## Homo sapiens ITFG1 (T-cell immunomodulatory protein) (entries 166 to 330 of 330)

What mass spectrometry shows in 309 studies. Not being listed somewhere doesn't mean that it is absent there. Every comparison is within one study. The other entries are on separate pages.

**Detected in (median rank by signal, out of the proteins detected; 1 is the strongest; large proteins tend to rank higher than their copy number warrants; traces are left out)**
MEG-01 cells; rank 4600 of 7400 (1 study)
A549 cells; rank 4900 of 8000 (8 studies, middle half 4400 to 5400)
MCF7 and T47D cells; rank 4700 of 7400 (1 study)
Flp-In T-REx 293 cells; rank 5000 of 8300 (1 study)
HCT116 cells; rank 5400 of 9900 (2 studies, 5000 to 5800)
OVCAR-3 cells; rank 5100 of 8700 (2 studies, 3500 to 6700)
fibroblasts (Homo sapiens with human cytomegalovirus); rank 4500 of 6600 (1 study)
placenta barrier model; rank 4600 of 7000 (1 study)
Caco-2 cells (Homo sapiens with Severe acute respiratory syndrome coronavirus 2); rank 4700 of 7400 (1 study)
HFFF-TERT fibroblasts (Homo sapiens with Human betaherpesvirus 5); rank 4900 of 7800 (1 study)
Caco-2 cells; rank 4800 of 7400 (1 study)
SaOS-2 cells; rank 4700 of 7000 (1 study)
HT-29 cells; rank 5400 of 9400 (2 studies, 5000 to 5800)
iPSC-derived midbrain progenitor cells; rank 4600 of 6700 (1 study)
pericytes (Homo sapiens with Severe acute respiratory syndrome coronavirus 2); rank 4500 of 6500 (1 study)
RKO cells; rank 4800 of 7300 (1 study)
HAP1 cells; rank 4800 of 7200 (5 studies, 2300 to 5200)
SH-SY5Y cells; rank 4900 of 7500 (7 studies, 2500 to 6300)
Ramos cells; rank 4700 of 6800 (1 study)
22Rv1 cells; rank 4800 of 7300 (1 study)
HEK293T cells; rank 5000 of 7800 (5 studies, 2200 to 6700)
MCF10A cells; rank 4900 of 7300 (3 studies, 4300 to 6300)
medulloblastoma; rank 5100 of 7700 (2 studies, 4700 to 5400)
melanoma cells; rank 5000 of 7400 (1 study)
pancreatic neuroendocrine neoplasm; rank 4800 of 7000 (1 study)
OV81.2 cells; rank 4900 of 7200 (1 study)
head and neck squamous cell carcinoma tumor; rank 5600 of 9200 (1 study)
U2OS cells; rank 5400 of 8700 (3 studies, 4400 to 6700)
ARPE-19 cells; rank 5300 of 8300 (1 study)
NCI-H1568 cells; rank 5000 of 7200 (1 study)
ovarian tumor; rank 5600 of 8900 (1 study)
gastric cancer cell lines; rank 5100 of 7500 (1 study)
colon organoids; rank 5100 of 7400 (1 study)
A375 cells; rank 5700 of 9000 (1 study)
LS1034 cells; rank 5300 of 7900 (1 study)
medulloblastoma tumor; rank 5500 of 8300 (1 study)
D283 Med cells; rank 6000 of 9600 (1 study)
DLD-1 cells; rank 6000 of 9300 (2 studies, 5400 to 6500)
T-REx-293 cells; rank 5900 of 8900 (1 study)
HaCaT cells; rank 5800 of 8400 (1 study)
SW1463 cells; rank 6000 of 8600 (1 study)
HT-1080 cells; rank 6100 of 8900 (1 study)
Merkel cell carcinoma xenograft tumor (Homo sapiens with Mus musculus); rank 6700 of 11000 (1 study)

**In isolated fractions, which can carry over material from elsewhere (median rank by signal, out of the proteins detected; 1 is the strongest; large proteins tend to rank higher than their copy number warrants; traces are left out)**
metastatic melanoma tissue, extracellular vesicles; rank 410 of 6000 (1 study)
urine, extracellular vesicles; rank 290 of 1700 (3 studies, 77 to 800)
lung adenocarcinoma cell lines, membranes; rank 440 of 2200 (1 study)
seminal plasma, extracellular vesicles; rank 470 of 2200 (1 study)
fibroblasts, culture medium; rank 370 of 1300 (1 study)
MIA PaCa-2 cells, cell surface; rank 400 of 1300 (1 study)
HF-TERT fibroblasts, cell surface (Homo sapiens with human cytomegalovirus); rank 470 of 1700 (1 study)
PANC-1 cells, cell surface; rank 440 of 1400 (1 study)
neuroblastoma xenograft, plasma membrane; rank 760 of 4300 (1 study)
N/TERT keratinocytes, cell surface; rank 800 of 2800 (1 study)
SH-SY5Y cells, plasma membrane; rank 1100 of 4600 (1 study)
NBL-S cells, plasma membrane; rank 1200 of 4800 (1 study)
plasma cells, cell surface; rank 1000 of 3500 (1 study)
SK-N-AS cells, plasma membrane; rank 1300 of 4400 (1 study)
A549 cells, late endosomes (Homo sapiens with Influenza A virus); rank 1900 of 7200 (1 study)

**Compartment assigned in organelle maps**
Golgi apparatus, including endosome and lysosome (UniProt gives secreted and membrane); HCC827 cells, MCF7 cells, NCI-H322 cells, U251 cells
endoplasmic reticulum (UniProt gives secreted and membrane); MRC-5 cells, fibroblasts

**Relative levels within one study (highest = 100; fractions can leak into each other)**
pleura cancer cell lines 100, prostate cancer cell lines 91, central nervous system cancer cell lines 86, endometrium cancer cell lines 84, down to haematopoietic and lymphoid cancer cell lines 41
SK-BR-3 cells 100, HCC1937 cells 78, HCC1954 cells 75, MCF7 cells 74, down to BT-549 cells 57
HCC1419 cells 100, BT-20 cells 84, MCF7 cells 76, CAL-51 cells 71, down to HCC38 cells 54
SUM185PE cells 100, HCC1937 cells 88, MDA-MB-468 cells 70, HCC2157 cells 66, down to BT-549 cells 44
TOM-1 cells cell surface 100, SEM cells cell surface 76, SUP-B15 cells cell surface 65, REH cells cell surface 56, down to EBV B lymphoblastoid cells cell surface 29
TT cells 100, COR-L24 cells 79, KYSE-270 cells 33, SU.86.86 cells 31
white adipose tissue 100, adipocytes 29
NCI-H1437 cells culture medium 100, NCI-H1975 cells culture medium 26, NCI-H23 cells culture medium 19

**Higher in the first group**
22Rv1 prostate cancer cells vs benign RWPE-1 cells, both in MEM, in human 22Rv1 prostate cancer cells vs human RWPE-1 benign prostate epithelial cells: 1.7-fold (n=3)
doxycycline-induced EWSR1-FLI1 knockdown vs untreated, in human A673 Ewing sarcoma cells with doxycycline-inducible EWSR1-FLI1 shRNA: 1.8-fold (n=3)
osteogenic induction for 14 days vs growth medium (day 0), mock control cells, in human ASC/TERT1 adipose-derived mesenchymal stem cells carrying an empty vector: 2.1-fold (n=3)
CHIR99021 vs untreated, in concentrated conditioned medium of human bone marrow-derived multipotent stromal cells cultured in serum-free medium: 1.6-fold (n=4)
day 43 vs day 0 of differentiation, in human cerebral organoids derived from stem cells: 1.6-fold (n=4)
day 70 vs day 0 of differentiation, in human cerebral organoids derived from stem cells: 2.1-fold (n=4)
day 120 vs day 0 of differentiation, in human cerebral organoids derived from stem cells: 1.9-fold (n=4)
cortical organoids (IDMA medium) vs undifferentiated iPSCs, in 10-week cortical organoids differentiated from human induced pluripotent stem cells vs human induced pluripotent stem cells (UCLiOO017-A-1 line): 8.3-fold (n=3)
cortical organoids (BrainPhys medium) vs undifferentiated iPSCs, in 10-week cortical organoids differentiated from human induced pluripotent stem cells vs human induced pluripotent stem cells (UCLiOO017-A-1 line): 8-fold (n=3)
conversion into adipocyte-like cells vs non-converted fibroblasts, in normal human dermal fibroblasts cultured in vitro: 2.9-fold (n=6)
14 days of differentiation (PBS) vs undifferentiated, in human neural stem cells differentiated in culture for 14 days vs human neural stem cells in culture: 2.3-fold (n=3)
rosiglitazone vs solvent control, in adipocytes differentiated in culture from stromal vascular fraction cells of human subcutaneous adipose tissue: 2.4-fold (n=7)
embryoid body differentiation vs undifferentiated stem cells, in embryoid bodies differentiated from human HS980 embryonic stem cells vs human HS980 embryonic stem cells: 1.3-fold (n=3)
chronic heat stress 39 °C for 4 days vs 37 °C, Hsp90β knockout, in human HEK293T cells: 1.5-fold (n=3)
simvastatin (25 µM, 48 h) vs vehicle control, in human HepG2 cells: 2.1-fold (n=3, technical repeats)
vaccinia virus infection (18 h) vs mock, in human HFFF-TERT fibroblasts, cell-surface glycoprotein enrichment: 1.9-fold (n=2)
induced hepatocytes vs iPSCs, both control, in induced hepatocytes differentiated from human iPSCs in culture vs human induced pluripotent stem cells: 3-fold (n=5)
Ngn2-induced neurons (18 days) vs hiPSCs, in human hiPSC-derived Ngn2-induced neurons vs human hiPSCs: 11-fold (n=2)
9 days of differentiation vs undifferentiated iPSCs, in human iPSC-derived NGN2-induced glial-free excitatory neurons (igNeurons) differentiated from iPSCs: 13-fold (n=3)
day 15 vs day 9 of differentiation, in human iPSC-derived NGN2-induced glial-free excitatory neurons (igNeurons) differentiated from iPSCs: 1.6-fold (n=3)
day 40 neurons vs undifferentiated iPSCs, in human iPSC-derived NGN2-induced glial-free excitatory neurons (igNeurons) differentiated from iPSCs: 24-fold (n=3)
day 7 of neuronal induction vs undifferentiated iPSCs, in human iPSC-derived cells carrying doxycycline-inducible NGN2, cultured feeder-free: 4.3-fold (n=3)
day 14 of neuronal induction vs undifferentiated iPSCs, in human iPSC-derived cells carrying doxycycline-inducible NGN2, cultured feeder-free: 7.3-fold (n=3)
day 3 of neuronal differentiation vs undifferentiated iPSCs, in human KOLF2.1J iPSCs differentiated into neurons in culture: 1.7-fold (n=5)
day 7 of neuronal differentiation vs undifferentiated iPSCs, in human KOLF2.1J iPSCs differentiated into neurons in culture: 5.8-fold (n=5)
day 10 of neuronal differentiation vs undifferentiated iPSCs, in human KOLF2.1J iPSCs differentiated into neurons in culture: 8.6-fold (n=5)
day 14 of neuronal differentiation vs undifferentiated iPSCs, in human KOLF2.1J iPSCs differentiated into neurons in culture: 13-fold (n=5); this study has 2 more such comparisons
day 7 of differentiation vs day 0 iPSCs, in human Ff-I01 iPSCs differentiated into hepatocyte-like cells in 2D culture: 1.6-fold (n=3)
day 9 of differentiation vs day 0 iPSCs, in human Ff-I01 iPSCs differentiated into hepatocyte-like cells in 2D culture: 2.3-fold (n=3)
day 11 of differentiation vs day 0 iPSCs, in human Ff-I01 iPSCs differentiated into hepatocyte-like cells in 2D culture: 2.9-fold (n=3)
day 13 of differentiation vs day 0 iPSCs, in human Ff-I01 iPSCs differentiated into hepatocyte-like cells in 2D culture: 4.7-fold (n=3); this study has 2 more such comparisons
ATP6V1E1 knockdown vs non-targeting control, in lysosomes isolated by Lyso-IP from human K562 CRISPRi cells (total lysosomal extract): 3-fold (n=3)
LNCaP prostate cancer cells vs benign RWPE-1 cells, both in MEM, in human LNCaP prostate cancer cells vs human RWPE-1 benign prostate epithelial cells: 1.6-fold (n=3)
10 nM R1881 vs ethanol vehicle, in human LNCaP cells grown in charcoal-stripped serum medium: 1.7-fold (n=3)
compound T (48 h) vs DMSO, in human LNCaP cells: 1.5-fold (n=3)
day 15 of differentiation vs day 0, wild type, in human LUHMES cells differentiated towards neurons in culture: quantified only in WT day 15 (n=3)
cisplatin-resistant vs cisplatin-sensitive, in human MDA-MB-231 triple-negative breast cancer cells: 1.5-fold (n=3)
palbociclib (7 days) vs DMSO, in serum-containing medium, in human MDA-MB-231 breast cancer cells: 1.8-fold (n=2)
palbociclib (7 days) vs DMSO, serum-free medium for the last 24 h, in human MDA-MB-231 breast cancer cells: 1.4-fold (n=3)
differentiation time point 10 vs time point 1, in human iPSC-derived patterned motor neurons: 7.8-fold (n=2)
day 10 vs day 1 of differentiation, with IGF1, in primary human myotubes differentiated in culture from skeletal muscle myoblasts in serum-free medium: 1.5-fold (n=4)
ALKAL2 with lorlatinib vs ALKAL2 alone, 24 h, in human NB1 neuroblastoma cells: 1.4-fold (n=2)
DOT1L inhibitor plus EZH2 inhibitor vs DMSO, in human OCI-Ly8 diffuse large B cell lymphoma cells: 2.1-fold (n=4)
RMC-7977 (168 h) vs DMSO, in human PANC-1 pancreatic cancer cells: 1.8-fold (n=3)
PC3 prostate cancer cells vs benign RWPE-1 cells, both in MEM, in human PC3 prostate cancer cells vs human RWPE-1 benign prostate epithelial cells: 1.8-fold (n=3)
IL-1β priming vs unprimed, in conditioned medium of placenta-derived mesenchymal stromal cells from human donors: 1.9-fold (n=3)
day 3 vs day 0 of neuronal induction, 2D culture, in human ReNcell neural stem cells differentiated into neurons: 2-fold (n=2)
day 8 vs day 0 of neuronal induction, 2D culture, in human ReNcell neural stem cells differentiated into neurons: 2-fold (n=2)
day 18 vs day 0 of neuronal induction, 2D culture, in human ReNcell neural stem cells differentiated into neurons: 2.3-fold (n=2)
day 3 vs day 0 of neuronal induction, 3D culture, in human ReNcell neural stem cells differentiated into neurons: 1.4-fold (n=2); this study has 2 more such comparisons
differentiated vs undifferentiated, wild type, in human SH-SY5Y neuroblastoma cells: 4.1-fold (n=3)
FT671 vs DMSO, undifferentiated, in human SH-SY5Y neuroblastoma cells: 3.4-fold (n=3)
differentiation for 10 days vs undifferentiated, wild type, in human SH-SY5Y neuroblastoma cells: 2.8-fold (n=3)
500 nM decitabine vs untreated, in human SKOV3-IP1 ovarian cancer cells: quantified only in decitabine (n=3)
EZH2 inhibitor vs DMSO, in human SU-DHL-6 diffuse large B cell lymphoma cells: 2.2-fold (n=4)
DOT1L inhibitor plus EZH2 inhibitor vs DMSO, in human SU-DHL-6 diffuse large B cell lymphoma cells: 1.9-fold (n=4)
PMA-differentiated M0 macrophages vs undifferentiated THP-1 monocytes, in PMA-differentiated human THP-1 macrophages vs human THP-1 cells: 4.6-fold (n=3)
chloroquine vs untreated, in small extracellular vesicles from human triple-negative breast cancer cells: 1.4-fold (n=3)
CPSF6 knockdown vs non-silencing control, both at 39 °C, in human U-2 OS osteosarcoma cells: 1.6-fold (n=4)

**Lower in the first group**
ancestral SARS-CoV-2 (7 days) vs UV-inactivated ancestral virus, in human Calu-3 lung adenocarcinoma cells: 1.4-fold (n=3)
alpha variant SARS-CoV-2 (7 days) vs not infected, in human Calu-3 lung adenocarcinoma cells: 1.4-fold (n=3)
KRAS G13D vs wild-type KRAS expression, in human HEK293 Flp-In T-REx cells with tetracycline-induced KRAS-APEX2 fusion: 1.6-fold (n=3)
doxycycline induction of GFP-TDP-43 wild type vs uninduced, in human HEK-293 cells with a doxycycline-inducible GFP-TDP-43 wild type transgene: 1.5-fold (n=4)
COX6B1 knockout vs wild type, in human HEK293 cells: 1.8-fold (n=3)
hypoxia (1% O2, 1 week) vs normoxia (21% O2), in human HEK293 wild-type cells: 1.7-fold (n=3)
LYSET knockout vs wild type, in lysosomes purified from human HEK293T cells: 5.9-fold (n=3)
MARCHF6 knockout vs non-targeting control, in human HEK293T cells: 1.5-fold (n=3)
iPSC 201B7 vs parental dermal fibroblasts, in human induced pluripotent stem cells 201B7 vs human dermal fibroblasts HDF1388 in culture: 3.4-fold (n=3)
TNFα and IL-1β stimulation (14 days) vs unstimulated, in small extracellular vesicles from the supernatant of human iPSC-derived astrocytes: 1.8-fold (n=5)
CL1-5 cell line vs CL1-0 cell line, in membrane proteins from human lung adenocarcinoma cell lines: 1.9-fold (n=3)
squamous cell carcinoma vs adenocarcinoma, in early-stage non-small cell lung cancer tumours: 1.4-fold (n=32)
5 uM brequinar (7 days) vs DMSO, in human PaTu-8902 pancreatic cancer cells: 1.8-fold (n=3)
semantic dementia vs non-demented controls, in laser-microdissected grey matter of temporal cortex from human post-mortem brain: 1.6-fold (n=22)
temozolomide for 6 days vs untreated, in human U251 glioblastoma cells under continuous temozolomide treatment: 2.4-fold (n=5)
temozolomide for 10 days vs untreated, in human U251 glioblastoma cells under continuous temozolomide treatment: 2-fold (n=5)
CKD stage 3 vs healthy controls, in urine of adult people: 3.9-fold (n=6)
CKD stage 5 vs healthy controls, in urine of adult people: 7.8-fold (n=6)
recipients 4 weeks after transplantation vs donors before transplantation, in urine of people in living kidney transplantation: 2.3-fold (n=23)

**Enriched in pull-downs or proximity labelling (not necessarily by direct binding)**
HA-SARS-CoV-2 ORF3 pull-down vs control pull-down, in anti-HA pull-downs from human A549 cells expressing HA-tagged viral proteins: quantified only in SARS2 ORF3 (n=4)
anti-PD-L1 proximity biotinylation pull-down vs IgG1 isotype control, in streptavidin pull-downs of surface proximity-biotinylated proteins from human BLM melanoma cells: 4.8-fold (n=3)
EV RNA-tagged pull-down vs control, 5 h co-incubation, in RNA-binding protein pull-downs from human Jurkat T cells co-incubated with EVs from RBE cells: 3.8-fold (n=3)
GFP-TSPN6 pull-down vs GFP alone, in anti-GFP pull-downs from human MCF-7 cells overexpressing GFP-tagged proteins vs anti-GFP pull-downs from human MCF-7 cells overexpressing GFP: quantified only in GFP-TSPN6 (n=4)
galectin-9 IP vs isotype IgG IP, in anti-galectin-9 immunoprecipitates from human monocyte-derived dendritic cells vs anti-IgG isotype control immunoprecipitates from human monocyte-derived dendritic cells: quantified only in Gal9 IP (n=3)
Ac4GalNAz-labelled pull-down vs vehicle (DMSO) pull-down, in streptavidin pull-downs of newly synthesized extracellular matrix proteins from human NCI-H358 lung carcinoma cell tumoroids: quantified only in tumoroid Ac4GalNAz (n=4)
endocytosed biotinylated capture vs control capture, hypoxia, in streptavidin pull-downs from patient-derived glioblastoma culture U3047MG: 15-fold (n=3)
surface-biotinylated capture vs control capture, hypoxia, in streptavidin pull-downs from human U87MG glioma cells: quantified only in Surface hypoxia (n=3)
endocytosed biotinylated capture vs control capture, hypoxia, in streptavidin pull-downs from human U87MG glioma cells: quantified only in Endocytosed hypoxia (n=3)

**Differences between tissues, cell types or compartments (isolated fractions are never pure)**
primary adipocytes vs stromal vascular fraction, in Homo sapiens: 13-fold lower (n=7)
density fraction 4 (endo-lysosomal-enriched EVs) vs fraction 1 (plasma membrane-enriched EVs), in extracellular vesicles isolated by density gradient from postmortem brain tissue of individuals with Alzheimer's disease: 1.5-fold higher (n=8)
membrane/organelle fraction vs cytosol, resting cells, in Homo sapiens CD4+ T cells: 3.9-fold higher (n=3)
HepG2 cells vs PH5CH hepatocytes, in Homo sapiens: 8.5-fold higher (n=3)
nucleus vs cytosol, in human neural stem cells: 1.6-fold higher (n=4)
hSYN1::dTomato+ neurons vs SOX2::EGFP+ progenitors at day 40, in Homo sapiens: 2-fold higher (n=3)
hSYN1::dTomato+ neurons vs SOX2::EGFP+ progenitors at day 60, in Homo sapiens: 1.5-fold higher (n=3)
hSYN1::dTomato+ neurons vs SOX2::EGFP+ progenitors at day 120, in Homo sapiens: 1.6-fold higher (n=3)
islets vs exocrine tissue, non-pregnant, in Homo sapiens: 4.9-fold higher (n=6)
whole adipose tissue vs stromal vascular fraction, in Homo sapiens: 3.7-fold lower (n=7)